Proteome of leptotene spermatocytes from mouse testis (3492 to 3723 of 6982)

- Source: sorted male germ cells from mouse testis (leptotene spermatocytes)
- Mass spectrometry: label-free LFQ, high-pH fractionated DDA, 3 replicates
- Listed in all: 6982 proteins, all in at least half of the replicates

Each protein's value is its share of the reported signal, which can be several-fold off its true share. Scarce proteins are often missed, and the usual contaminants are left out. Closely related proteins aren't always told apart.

| gene name | description | abundance (ppm) |
| --- | --- | --- |
| Tax1bp3 | Tax1-binding protein 3 | 24 |
| Mlf2 | Myeloid leukemia factor 2 | 24 |
| Cpa5/Cpa1 | Carboxypeptidase A5 | 24 |
| Trim27 | Zinc finger protein RFP | 24 |
| Ppp1r14b | Protein phosphatase 1 regulatory subunit 14B | 24 |
| Ccdc134 | Coiled-coil domain-containing protein 134 | 24 |
| Aurkb | Aurora kinase B | 24 |
| Fsaf1 | 40S small subunit processome assembly factor 1 | 24 |
| Ipo8 | Importin-8 | 24 |
| Nmes1 | Normal mucosa of esophagus-specific gene 1 protein | 24 |
| Ints10 | Integrator complex subunit 10 | 24 |
| Q91V76 | Ester hydrolase C11orf54 homolog | 24 |
| Znf609 | Zinc finger protein 609 | 24 |
| Mfn2 | Mitofusin-2 | 24 |
| Ntan1 | Protein N-terminal asparagine amidohydrolase | 24 |
| Lancl2 | LanC-like protein 2 | 24 |
| Ubac2 | Ubiquitin-associated domain-containing protein 2 | 24 |
| Nsrp1 | Nuclear speckle splicing regulatory protein 1 | 24 |
| Fdxr | NADPH:adrenodoxin oxidoreductase, mitochondrial | 24 |
| Dtx2 | Probable E3 ubiquitin-protein ligase DTX2 | 24 |
| Pmf1 | Polyamine-modulated factor 1 | 24 |
| Szrd1 | SUZ RNA-binding domain-containing | 24 |
| Alcam | CD166 antigen | 24 |
| Tox4 | TOX high mobility group box family member 4 | 24 |
| Exoc1 | Exocyst complex component 1 | 24 |
| Jmjd7 | Bifunctional peptidase and (3S)-lysyl hydroxylase Jmjd7 | 24 |
| Pole2 | DNA polymerase epsilon subunit 2 | 24 |
| Dym | Dymeclin | 24 |
| Clk3 | Dual specificity protein kinase CLK3 | 24 |
| Gpn3 | GPN-loop GTPase 3 | 24 |
| Aars2 | Alanine--tRNA ligase, mitochondrial | 24 |
| Tomm7 | Mitochondrial import receptor subunit TOM7 homolog | 24 |
| Ncoa1 | Nuclear receptor coactivator 1 | 24 |
| Gga3 | ADP-ribosylation factor-binding protein GGA3 | 24 |
| Clns1a | Methylosome subunit pICln | 24 |
| Pou2f1 | POU domain, class 2, transcription factor 1 | 24 |
| Ciao3 | Cytosolic iron-sulfur assembly component 3 | 24 |
| Foxj3 | Forkhead box protein J3 | 24 |
| Fbxo9 | F-box only protein 9 | 24 |
| Iho1 | Interactor of HORMAD1 protein 1 | 24 |
| Rida | 2-iminobutanoate/2-iminopropanoate deaminase | 24 |
| Tsc2 | Tuberin | 24 |
| Eif2s3x | Eukaryotic translation initiation factor 2 subunit 3, X-linked | 24 |
| Capg | Macrophage-capping protein | 24 |
| Pdrg1 | p53 and DNA damage-regulated protein 1 | 24 |
| Aacs | Acetoacetyl-CoA synthetase | 24 |
| Cfap300 | Cilia- and flagella-associated protein 300 | 24 |
| Nme4 | Nucleoside diphosphate kinase, mitochondrial | 24 |
| Tbcc | Tubulin-specific chaperone C | 24 |
| Ift25 | Intraflagellar transport protein 25 homolog | 24 |
| Gpx1 | Glutathione peroxidase 1 | 24 |
| Rab28 | Ras-related protein Rab-28 | 24 |
| Fam118a | Protein FAM118A | 24 |
| Arb2a | Cotranscriptional regulator ARB2A | 24 |
| Piezo2 | Piezo-type mechanosensitive ion channel component 2 | 24 |
| Vps37a | Vacuolar protein sorting-associated protein 37A | 23 |
| Med20 | Mediator of RNA polymerase II transcription subunit 20 | 23 |
| Sap130 | Histone deacetylase complex subunit SAP130 | 23 |
| Gle1 | mRNA export factor GLE1 | 23 |
| Spcs1 | Signal peptidase complex subunit 1 | 23 |
| Trappc5 | Trafficking protein particle complex subunit 5 | 23 |
| Kit | Mast/stem cell growth factor receptor Kit | 23 |
| Emc4 | ER membrane protein complex subunit 4 | 23 |
| Cbr4 | 3-oxoacyl-[acyl-carrier-protein] reductase | 23 |
| Gtf3c1 | General transcription factor 3C polypeptide 1 | 23 |
| Dhrs7b | Dehydrogenase/reductase SDR family member 7B | 23 |
| Klhdc4 | Kelch domain-containing protein 4 | 23 |
| Cetn2 | Centrin-2 | 23 |
| Daxx | Death domain-associated protein 6 | 23 |
| Numbl | Numb-like protein | 23 |
| Naa16 | N-alpha-acetyltransferase 16, NatA auxiliary subunit | 23 |
| Ranbp17 | Ran-binding protein 17 | 23 |
| Qtrt2 | Queuine tRNA-ribosyltransferase accessory subunit 2 | 23 |
| Coil | Coilin | 23 |
| Ube2q1 | Ubiquitin-conjugating enzyme E2 Q1 | 23 |
| Dnase1 | Deoxyribonuclease-1 | 23 |
| Gnpat | Dihydroxyacetone phosphate acyltransferase | 23 |
| Rsu1 | Ras suppressor protein 1 | 23 |
| Rb1cc1 | RB1-inducible coiled-coil protein 1 | 23 |
| Spindoc | Spindlin interactor and repressor of chromatin-binding protein | 23 |
| Map4k5 | Mitogen-activated protein kinase kinase kinase kinase 5 | 23 |
| Gga1 | ADP-ribosylation factor-binding protein GGA1 | 23 |
| Mkrn2 | E3 ubiquitin-protein ligase makorin-2 | 23 |
| Stk17b | Serine/threonine-protein kinase 17B | 23 |
| Fads1 | Acyl-CoA (8-3)-desaturase | 23 |
| Acot2 | Acyl-coenzyme A thioesterase 2, mitochondrial | 23 |
| Rab8a | Ras-related protein Rab-8A | 23 |
| Dnaaf2 | Protein kintoun | 23 |
| Sptlc1 | Serine palmitoyltransferase 1 | 23 |
| Smg8 | Nonsense-mediated mRNA decay factor SMG8 | 23 |
| Mipep | Mitochondrial intermediate peptidase | 23 |
| Atxn3 | Ataxin-3 | 23 |
| Pex19 | Peroxisomal biogenesis factor 19 | 23 |
| Adad1 | Adenosine deaminase domain-containing protein 1 | 23 |
| Mapre3 | Microtubule-associated protein RP/EB family member 3 | 23 |
| Gmeb2 | Glucocorticoid modulatory element-binding protein 2 | 23 |
| Nsl1 | Kinetochore-associated protein NSL1 homolog | 23 |
| Rfx1 | MHC class II regulatory factor RFX1 | 23 |
| Ralbp1 | RalA-binding protein 1 | 23 |
| Incenp | Inner centromere protein | 23 |
| Hint3 | Adenosine 5'-monophosphoramidase HINT3 | 23 |
| Q9D9H8 | Mitochondrial protein C2orf69 homolog | 23 |
| Washc4 | WASH complex subunit 4 | 23 |
| Spc25 | Kinetochore protein Spc25 | 23 |
| Arhgap35 | Rho GTPase-activating protein 35 | 23 |
| Prpf38a | Pre-mRNA-splicing factor 38A | 23 |
| Lima1 | LIM domain and actin-binding protein 1 | 23 |
| Cep290 | Centrosomal protein of 290 kDa | 23 |
| Khdc4 | KH homology domain-containing protein 4 | 23 |
| Txndc5 | Thioredoxin domain-containing protein 5 | 23 |
| Fanca | Fanconi anemia group A protein homolog | 23 |
| Gabarapl2 | Gamma-aminobutyric acid receptor-associated protein-like 2 | 22 |
| Ints14 | Integrator complex subunit 14 | 22 |
| Lcp1 | Plastin-2 | 22 |
| Diaph3 | Protein diaphanous homolog 3 | 22 |
| Zranb2 | Zinc finger Ran-binding domain-containing protein 2 | 22 |
| Kiaa2013 | Uncharacterized protein KIAA2013 | 22 |
| Bloc1s2 | Biogenesis of lysosome-related organelles complex 1 subunit 2 | 22 |
| Ndufb1 | NADH dehydrogenase [ubiquinone] 1 beta subcomplex subunit 1 | 22 |
| Chmp2b | Charged multivesicular body protein 2b | 22 |
| Col1a1 | Collagen alpha-1(I) chain | 22 |
| Exosc5 | Exosome complex component RRP46 | 22 |
| Fer | Tyrosine-protein kinase Fer | 22 |
| Cfap20 | Cilia- and flagella-associated protein 20 | 22 |
| Rpe | Ribulose-phosphate 3-epimerase | 22 |
| Lage3 | EKC/KEOPS complex subunit Lage3 | 22 |
| Polr3h | DNA-directed RNA polymerase III subunit RPC8 | 22 |
| Cited1 | Cbp/p300-interacting transactivator 1 | 22 |
| Ccdc92 | Coiled-coil domain-containing protein 92 | 22 |
| Trpm7 | Transient receptor potential cation channel subfamily M member 7 | 22 |
| Mapk7 | Mitogen-activated protein kinase 7 | 22 |
| Ccdc117 | Coiled-coil domain-containing protein 117 | 22 |
| Gnpda2 | Glucosamine-6-phosphate deaminase 2 | 22 |
| Vps35l | VPS35 endosomal protein-sorting factor-like | 22 |
| Rragc | Ras-related GTP-binding protein C | 22 |
| Arl6 | ADP-ribosylation factor-like protein 6 | 22 |
| Spart | Spartin | 22 |
| Exog | Nuclease EXOG, mitochondrial | 22 |
| Wdr89 | WD repeat-containing protein 89 | 22 |
| Crtc2 | CREB-regulated transcription coactivator 2 | 22 |
| Gid8 | Glucose-induced degradation protein 8 homolog | 22 |
| Pofut1 | GDP-fucose protein O-fucosyltransferase 1 | 22 |
| Pigu | GPI-anchor transamidase component PIGU | 22 |
| Acad8 | Isobutyryl-CoA dehydrogenase, mitochondrial | 22 |
| Fam107b | Protein FAM107B | 22 |
| Tsen54 | tRNA-splicing endonuclease subunit Sen54 | 22 |
| Vav2 | Guanine nucleotide exchange factor VAV2 | 22 |
| Mnd1 | Meiotic nuclear division protein 1 homolog | 22 |
| Plekha8 | Pleckstrin homology domain-containing family A member 8 | 22 |
| Zc3h13 | Zinc finger CCCH domain-containing protein 13 | 22 |
| Nras | GTPase NRas | 22 |
| Mtpap | Poly(A) RNA polymerase, mitochondrial | 22 |
| Brsk2 | Serine/threonine-protein kinase BRSK2 | 22 |
| Ncoa3 | Nuclear receptor coactivator 3 | 22 |
| Cep350 | Centrosome-associated protein 350 | 22 |
| Rhpn2 | Rhophilin-2 | 22 |
| Rmi1 | RecQ-mediated genome instability protein 1 | 22 |
| Haus7 | HAUS augmin-like complex subunit 7 | 22 |
| Flcn | Folliculin | 22 |
| Tdrd12 | Putative ATP-dependent RNA helicase TDRD12 | 22 |
| Pde8a | High affinity cAMP-specific and IBMX-insensitive 3',5'-cyclic phosphodiesterase 8A | 22 |
| Cotl1 | Coactosin-like protein | 22 |
| Setd6 | N-lysine methyltransferase SETD6 | 22 |
| Rcbtb2 | RCC1 and BTB domain-containing protein 2 | 22 |
| Txn2 | Thioredoxin, mitochondrial | 21 |
| Bnip1 | Vesicle transport protein SEC20 | 21 |
| RO60 | RNA-binding protein Ro60 | 21 |
| Pigw | Glucosaminyl-phosphatidylinositol-acyltransferase PIGW | 21 |
| Snf8 | Vacuolar-sorting protein SNF8 | 21 |
| Fars2 | Phenylalanine--tRNA ligase, mitochondrial | 21 |
| Gpatch1 | G patch domain-containing protein 1 | 21 |
| Actr5 | Actin-related protein 5 | 21 |
| Acbd5 | Acyl-CoA-binding domain-containing protein 5 | 21 |
| Slc30a9 | Proton-coupled zinc antiporter SLC30A9, mitochondrial | 21 |
| Iqgap2 | Ras GTPase-activating-like protein IQGAP2 | 21 |
| Nle1 | Notchless protein homolog 1 | 21 |
| Nsmce1 | Non-structural maintenance of chromosomes element 1 homolog | 21 |
| Marchf5 | E3 ubiquitin-protein ligase MARCHF5 | 21 |
| Xpc | DNA repair protein complementing XP-C cells homolog | 21 |
| Polr2g | DNA-directed RNA polymerase II subunit RPB7 | 21 |
| Map4k2 | Mitogen-activated protein kinase kinase kinase kinase 2 | 21 |
| Polr2j | DNA-directed RNA polymerase II subunit RPB11 | 21 |
| Atrip | ATR-interacting protein | 21 |
| Gmeb1 | Glucocorticoid modulatory element-binding protein 1 | 21 |
| Bpnt2 | Golgi-resident adenosine 3',5'-bisphosphate 3'-phosphatase | 21 |
| Ints11 | Integrator complex subunit 11 | 21 |
| Rpp25l | Ribonuclease P protein subunit p25-like protein | 21 |
| Tk1 | Thymidine kinase, cytosolic | 21 |
| Tp53rkb | EKC/KEOPS complex subunit Tp53rkb | 21 |
| Med30 | Mediator of RNA polymerase II transcription subunit 30 | 21 |
| Habp2 | Factor VII-activating protease | 21 |
| Slc27a2 | Long-chain fatty acid transport protein 2 | 21 |
| Dab2ip | Disabled homolog 2-interacting protein | 21 |
| Tmx3 | Protein disulfide-isomerase TMX3 | 21 |
| Cpped1 | Serine/threonine-protein phosphatase CPPED1 | 21 |
| Zzef1 | Zinc finger ZZ-type and EF-hand domain-containing protein 1 | 21 |
| Niban2 | Protein Niban 2 | 21 |
| Pnpo | Pyridoxine-5'-phosphate oxidase | 21 |
| Dus1l | tRNA-dihydrouridine(16/17) synthase [NAD(P)(+)]-like | 21 |
| Kif1c | Kinesin-like protein KIF1C | 21 |
| Efr3a | Protein EFR3 homolog A | 21 |
| Galt | Galactose-1-phosphate uridylyltransferase | 21 |
| Thnsl1 | Threonine synthase-like 1 | 21 |
| Aup1 | Lipid droplet-regulating VLDL assembly factor AUP1 | 21 |
| Tubgcp4 | Gamma-tubulin complex component 4 | 21 |
| Stx18 | Syntaxin-18 | 21 |
| Ndufaf7 | Protein arginine methyltransferase NDUFAF7, mitochondrial | 21 |
| Gadd45gip1 | Large ribosomal subunit protein mL64 | 21 |
| Rnf220 | E3 ubiquitin-protein ligase Rnf220 | 21 |
| Ndufaf5 | Arginine-hydroxylase NDUFAF5, mitochondrial | 21 |
| Cavin1 | Caveolae-associated protein 1 | 21 |
| Txndc16 | Thioredoxin domain-containing protein 16 | 21 |
| Dennd5b | DENN domain-containing protein 5B | 21 |
| Mettl2 | tRNA N(3)-cytidine methyltransferase METTL2 | 21 |
| Nob1 | RNA-binding protein NOB1 | 21 |
| Mmut | Methylmalonyl-CoA mutase, mitochondrial | 21 |
| Dcp1b | mRNA-decapping enzyme 1B | 21 |
| Telo2 | Telomere length regulation protein TEL2 homolog | 21 |
| Zswim8 | Zinc finger SWIM domain-containing protein 8 | 21 |
| Cars2 | Probable cysteine--tRNA ligase, mitochondrial | 21 |
| Tars2 | Threonine--tRNA ligase, mitochondrial | 21 |
| Vma21 | Vacuolar ATPase assembly integral membrane protein Vma21 | 21 |
| Mrpl9 | Large ribosomal subunit protein bL9m | 21 |
| Bud13 | BUD13 homolog | 21 |
| Paxip1 | PAX-interacting protein 1 | 21 |
| Galc | Galactocerebrosidase | 21 |
| Serpinh1 | Serpin H1 | 21 |
| Trim41 | E3 ubiquitin-protein ligase TRIM41 | 21 |
| Exosc1 | Exosome complex component CSL4 | 21 |
| Sypl1 | Synaptophysin-like protein 1 | 21 |
| Dapk2 | Death-associated protein kinase 2 | 21 |
| Map2k4 | Dual specificity mitogen-activated protein kinase kinase 4 | 21 |